**I79_007707 (Retinoic acid receptor responder protein 2) in Cricetulus griseus**

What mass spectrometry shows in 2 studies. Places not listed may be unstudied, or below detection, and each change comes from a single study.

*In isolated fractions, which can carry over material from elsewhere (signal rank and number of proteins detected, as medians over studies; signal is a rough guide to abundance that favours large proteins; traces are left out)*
CHO-K1 cells, culture medium [rank 22 of 100 (1 study)]
CHO cells, culture medium [rank 120 of 1400 (1 study)]
CHO-K1 cells, extracellular vesicles [rank 73 of 280 (1 study)]

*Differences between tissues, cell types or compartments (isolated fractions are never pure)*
Cricetulus griseus CHO-K1 cells | small extracellular vesicles vs microvesicles, logarithmic phase | quantified only in EV log phase (n=2)
Cricetulus griseus CHO-K1 cells | small extracellular vesicles vs soluble host cell protein, late death phase | 7.2× lower (n=2)